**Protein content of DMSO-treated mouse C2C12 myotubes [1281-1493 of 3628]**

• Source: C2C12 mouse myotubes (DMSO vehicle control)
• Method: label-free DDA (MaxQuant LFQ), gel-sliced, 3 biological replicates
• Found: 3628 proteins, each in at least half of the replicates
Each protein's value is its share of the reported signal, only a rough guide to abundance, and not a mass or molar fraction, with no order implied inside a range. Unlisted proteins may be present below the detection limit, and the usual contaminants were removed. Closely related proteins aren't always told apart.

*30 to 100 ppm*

| gene name | name |
| --- | --- |
| Abcc2 | ATP-binding cassette sub-family C member 2 |
| Abce1 | ATP-binding cassette sub-family E member 1 |
| Acaa1a/Acaa1b | 3-ketoacyl-CoA thiolase A, peroxisomal |
| Acat1 | Acetyl-CoA acetyltransferase, mitochondrial |
| Acsl3 | Fatty acid CoA ligase Acsl3 |
| Agpat3 | 1-acyl-sn-glycerol-3-phosphate acyltransferase gamma |
| Aimp2 | Aminoacyl tRNA synthase complex-interacting multifunctional protein 2 |
| Akr7a2 | Aflatoxin B1 aldehyde reductase member 2 |
| Alox5 | Polyunsaturated fatty acid 5-lipoxygenase |
| Ankrd2 | Ankyrin repeat domain-containing protein 2 |
| Ap2b1 | AP-2 complex subunit beta |
| Api5 | Apoptosis inhibitor 5 |
| Armc10 | Armadillo repeat-containing protein 10 |
| Asf1b | Histone chaperone ASF1B |
| Ass1 | Argininosuccinate synthase |
| Atl3 | Atlastin-3 |
| Atp6ap2 | Renin receptor |
| Atp6v0a2 | V-type proton ATPase 116 kDa subunit a 2 |
| Atp6v1b2 | V-type proton ATPase subunit B, brain isoform |
| Bag1 | BAG family molecular chaperone regulator 1 |
| Bcat2 | Branched-chain-amino-acid aminotransferase, mitochondrial |
| Bicd2 | Protein bicaudal D homolog 2 |
| Blvra | Biliverdin reductase A |
| Bnip1 | Vesicle transport protein SEC20 |
| C3 | Complement C3 |
| Camk2g | Calcium/calmodulin-dependent protein kinase type II subunit gamma |
| Cap2 | Adenylyl cyclase-associated protein 2 |
| Capn1 | Calpain-1 catalytic subunit |
| Capn3 | Calpain-3 |
| Ccs | Copper chaperone for superoxide dismutase |
| Cdc34 | Ubiquitin-conjugating enzyme E2 R1 |
| Cdk5 | Cyclin-dependent kinase 5 |
| Cdkn2c | Cyclin-dependent kinase 4 inhibitor C |
| Celf2 | CUGBP Elav-like family member 2 |
| Cfap418 | Cilia- and flagella-associated protein 418 |
| Chmp2a | Charged multivesicular body protein 2a |
| Chmp6 | Charged multivesicular body protein 6 |
| Chrna1 | Acetylcholine receptor subunit alpha |
| Chtop | Chromatin target of PRMT1 protein |
| Ciapin1 | Anamorsin |
| Cnbp | CCHC-type zinc finger nucleic acid binding protein |
| Cobl | Protein cordon-bleu |
| Commd5 | COMM domain-containing protein 5 |
| Comtd1 | Catechol O-methyltransferase domain-containing protein 1 |
| Copb1 | Coatomer subunit beta |
| Cops5 | COP9 signalosome complex subunit 5 |
| Cops7b | COP9 signalosome complex subunit 7b |
| Coq5 | 2-methoxy-6-polyprenyl-1,4-benzoquinol methylase, mitochondrial |
| Cox16 | Cytochrome c oxidase assembly protein COX16 homolog, mitochondrial |
| Cpne3 | Copine-3 |
| Cpq | Carboxypeptidase Q |
| Csde1 | Cold shock domain-containing protein E1 |
| Ctbp1 | C-terminal-binding protein 1 |
| Dad1 | Dolichyl-diphosphooligosaccharide--protein glycosyltransferase subunit DAD1 |
| Dbn1 | Drebrin |
| Ddx1 | ATP-dependent RNA helicase DDX1 |
| Ddx6 | Probable ATP-dependent RNA helicase DDX6 |
| Dmxl1 | DmX-like protein 1 |
| Dnaja1 | DnaJ homolog subfamily A member 1 |
| Ecpas | Proteasome adapter and scaffold protein ECM29 |
| Edil3 | EGF-like repeat and discoidin I-like domain-containing protein 3 |
| Eif2b1 | Translation initiation factor eIF2B subunit alpha |
| Eif3c | Eukaryotic translation initiation factor 3 subunit C |
| Eif3i | Eukaryotic translation initiation factor 3 subunit I |
| Elp3 | Elongator complex protein 3 |
| Emc4 | ER membrane protein complex subunit 4 |
| Epb41l2 | Band 4.1-like protein 2 |
| Erp44 | Endoplasmic reticulum resident protein 44 |
| Fam177a1 | Protein FAM177A1 |
| Fam241b | Protein FAM241B |
| Farsa | Phenylalanine--tRNA ligase alpha subunit |
| Fkbp11 | Peptidyl-prolyl cis-trans isomerase FKBP11 |
| Fmc1 | Protein FMC1 homolog |
| Gatc | Glutamyl-tRNA(Gln) amidotransferase subunit C, mitochondrial |
| Gatd1 | Glutamine amidotransferase-like class 1 domain-containing protein 1 |
| Gatm | Glycine amidinotransferase, mitochondrial |
| Gcn1 | Stalled ribosome sensor GCN1 |
| Gid8 | Glucose-induced degradation protein 8 homolog |
| Gls | Glutaminase kidney isoform, mitochondrial |
| Gmppb | Mannose-1-phosphate guanylyltransferase catalytic subunit beta |
| Gpcpd1 | Glycerophosphocholine phosphodiesterase GPCPD1 |
| Gpd1l | Glycerol-3-phosphate dehydrogenase 1-like protein |
| Gps1 | COP9 signalosome complex subunit 1 |
| Gspt1 | Eukaryotic peptide chain release factor GTP-binding subunit ERF3A |
| Gys1 | Glycogen [starch] synthase, muscle |
| Hars1 | Histidine--tRNA ligase, cytoplasmic |
| Hebp1 | Heme-binding protein 1 |
| Hmgcs1 | Hydroxymethylglutaryl-CoA synthase, cytoplasmic |
| Hsd17b7 | 3-keto-steroid reductase/17-beta-hydroxysteroid dehydrogenase 7 |
| Hspb8 | Heat shock protein beta-8 |
| Hsph1 | Heat shock protein 105 kDa |
| Hyou1 | Hypoxia up-regulated protein 1 |
| Idh3g | Isocitrate dehydrogenase [NAD] subunit gamma 1, mitochondrial |
| Ift22 | Intraflagellar transport protein 22 homolog |
| Igfbp7 | Insulin-like growth factor-binding protein 7 |
| Impdh2 | Inosine-5'-monophosphate dehydrogenase 2 |
| Inppl1 | Phosphatidylinositol 3,4,5-trisphosphate 5-phosphatase 2 |
| Isoc2a | Isochorismatase domain-containing protein 2A |
| Isyna1 | Inositol-3-phosphate synthase 1 |
| Kars1 | Lysine--tRNA ligase |
| Khsrp | Far upstream element-binding protein 2 |
| Lmnb1 | Lamin-B1 |
| Lnpep | Leucyl-cystinyl aminopeptidase |
| Lonp1 | Lon protease homolog, mitochondrial |
| Lrrc20 | Leucine-rich repeat-containing protein 20 |
| Lypla2 | Acyl-protein thioesterase 2 |
| M6pr | Cation-dependent mannose-6-phosphate receptor |
| Manbal | Protein MANBAL |
| Mapk3 | Mitogen-activated protein kinase 3 |
| Mars1 | Methionine--tRNA ligase, cytoplasmic |
| Metap2 | Methionine aminopeptidase 2 |
| Mid1 | E3 ubiquitin-protein ligase Midline-1 |
| Mix23 | Protein MIX23 |
| Mocs2 | Molybdopterin synthase sulfur carrier subunit |
| Mrpl24 | Large ribosomal subunit protein uL24m |
| Mrpl32 | Large ribosomal subunit protein bL32m |
| Mrpl45 | Large ribosomal subunit protein mL45 |
| Mrps15 | Small ribosomal subunit protein uS15m |
| Mrps18b | Small ribosomal subunit protein mS40 |
| Msrb3 | Methionine-R-sulfoxide reductase B3, mitochondrial |
| Mthfd1 | C-1-tetrahydrofolate synthase, cytoplasmic |
| Mtnd5 | NADH-ubiquinone oxidoreductase chain 5 |
| Myh10 | Myosin-10 |
| Myh14 | Myosin-14 |
| Myo18a | Unconventional myosin-XVIIIa |
| Naxd | ATP-dependent (S)-NAD(P)H-hydrate dehydratase |
| Ncor2 | Nuclear receptor corepressor 2 |
| Ndufaf4/Pdcd11 | NADH dehydrogenase [ubiquinone] 1 alpha subcomplex assembly factor 4 |
| Ndufb11 | NADH dehydrogenase [ubiquinone] 1 beta subcomplex subunit 11, mitochondrial |
| Nedd4l | E3 ubiquitin-protein ligase NEDD4-like |
| Nme3 | Nucleoside diphosphate kinase 3 |
| Nmt1 | Glycylpeptide N-tetradecanoyltransferase 1 |
| Nnt | NAD(P) transhydrogenase, mitochondrial |
| Nudt4 | Diphosphoinositol polyphosphate phosphohydrolase 2 |
| Paics | Bifunctional phosphoribosylaminoimidazole carboxylase/phosphoribosylaminoimidazole succinocarboxamide synthetase |
| Palld | Palladin |
| Pcnp | PEST proteolytic signal-containing nuclear protein |
| Pdcd6ip | Programmed cell death 6-interacting protein |
| Peak1 | Inactive tyrosine-protein kinase PEAK1 |
| Pfkl | ATP-dependent 6-phosphofructokinase, liver type |
| Polr2e | DNA-directed RNA polymerases I, II, and III subunit RPABC1 |
| Ppp1cb | Serine/threonine-protein phosphatase PP1-beta catalytic subunit |
| Ppp1r7 | Protein phosphatase 1 regulatory subunit 7 |
| Ppp2r2a | Serine/threonine-protein phosphatase 2A 55 kDa regulatory subunit B alpha isoform |
| Ppp5c | Serine/threonine-protein phosphatase 5 |
| Prkcsh | Glucosidase 2 subunit beta |
| Psmd10 | 26S proteasome non-ATPase regulatory subunit 10 |
| Psmf1 | Proteasome inhibitor PI31 subunit |
| Psmg1 | Proteasome assembly chaperone 1 |
| Ptbp1 | Polypyrimidine tract-binding protein 1 |
| Ptpa | Serine/threonine-protein phosphatase 2A activator |
| Ptpn11 | Tyrosine-protein phosphatase non-receptor type 11 |
| Pts | 6-pyruvoyl tetrahydrobiopterin synthase |
| Q91V76 | Ester hydrolase C11orf54 homolog |
| Rbp1 | Retinol-binding protein 1 |
| Rcn1 | Reticulocalbin-1 |
| Rpap1 | RNA polymerase II-associated protein 1 |
| Rpp14 | Ribonuclease P protein subunit p14 |
| Rrbp1 | Ribosome-binding protein 1 |
| S100a6 | Protein S100-A6 |
| Sae1 | SUMO-activating enzyme subunit 1 |
| Scamp3 | Secretory carrier-associated membrane protein 3 |
| Sdcbp | Syntenin-1 |
| Sec13 | Protein SEC13 homolog |
| Sec61a1 | Protein transport protein Sec61 subunit alpha isoform 1 |
| Set | Protein SET |
| Sike1 | Suppressor of IKBKE 1 |
| Skic8 | Superkiller complex protein 8 |
| Slc25a29 | Mitochondrial basic amino acids transporter |
| Snrpb2 | U2 small nuclear ribonucleoprotein B'' |
| Snx4 | Sorting nexin-4 |
| Snx6 | Sorting nexin-6 |
| Sptan1 | Spectrin alpha chain, non-erythrocytic 1 |
| Ssu72 | RNA polymerase II subunit A C-terminal domain phosphatase SSU72 |
| Stt3a | Dolichyl-diphosphooligosaccharide--protein glycosyltransferase subunit STT3A |
| Stx4 | Syntaxin-4 |
| Sucla2 | Succinate--CoA ligase [ADP-forming] subunit beta, mitochondrial |
| Supt16h | FACT complex subunit SPT16 |
| Surf4 | Surfeit locus protein 4 |
| Sync | Syncoilin |
| Tamm41 | Phosphatidate cytidylyltransferase, mitochondrial |
| Tardbp | TAR DNA-binding protein 43 |
| Tatdn1 | Deoxyribonuclease TATDN1 |
| Tecr | Very-long-chain enoyl-CoA reductase |
| Timm10b | Mitochondrial import inner membrane translocase subunit Tim10 B |
| Timm21 | Mitochondrial import inner membrane translocase subunit Tim21 |
| Timm29 | Mitochondrial import inner membrane translocase subunit Tim29 |
| Timm8b | Mitochondrial import inner membrane translocase subunit Tim8 B |
| Tkt | Transketolase |
| Tm9sf2 | Transmembrane 9 superfamily member 2 |
| Tmem33 | Transmembrane protein 33 |
| Tmf1 | TATA element modulatory factor |
| Tmx3 | Protein disulfide-isomerase TMX3 |
| Tpmt | Thiopurine S-methyltransferase |
| Tpp1 | Tripeptidyl-peptidase 1 |
| Tprg1l | Tumor protein p63-regulated gene 1-like protein |
| Tradd | Tumor necrosis factor receptor type 1-associated DEATH domain protein |
| Tsg101 | Tumor susceptibility gene 101 protein |
| Ttll12 | Tubulin--tyrosine ligase-like protein 12 |
| Twf1 | Twinfilin-1 |
| Txnrd1 | Thioredoxin reductase 1, cytoplasmic |
| Ube2r2 | Ubiquitin-conjugating enzyme E2 R2 |
| Uchl5 | Ubiquitin carboxyl-terminal hydrolase isozyme L5 |
| Unc45b | Protein unc-45 homolog B |
| Uqcc2 | Ubiquinol-cytochrome c reductase complex assembly factor 2 |
| Use1 | Vesicle transport protein USE1 |
| Uxs1 | UDP-glucuronic acid decarboxylase 1 |
| Vhl | von Hippel-Lindau disease tumor suppressor |
| Vps28 | Vacuolar protein sorting-associated protein 28 homolog |
| Washc3 | WASH complex subunit 3 |
| Wfs1 | Wolframin |
| Zfpl1 | Zinc finger protein-like 1 |
| Znf593 | Zinc finger protein 593 |